# Ornibactin biosynthesis ABC transport protein (orbE) in Burkholderia cenocepacia

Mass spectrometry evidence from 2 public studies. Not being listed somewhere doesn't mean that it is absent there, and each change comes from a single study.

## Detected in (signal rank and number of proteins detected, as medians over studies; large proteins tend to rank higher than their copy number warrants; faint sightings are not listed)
cultured cells  rank 680 of 1800 (1 study)

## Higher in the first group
Burkholderia cenocepacia K56-2 whole cells grown in LB | OGC deletion vs wild type | 1.7× (n=5)
Burkholderia cenocepacia K56-2 whole cells grown in LB | pglL and OGC double deletion vs wild type | 1.5× (n=5)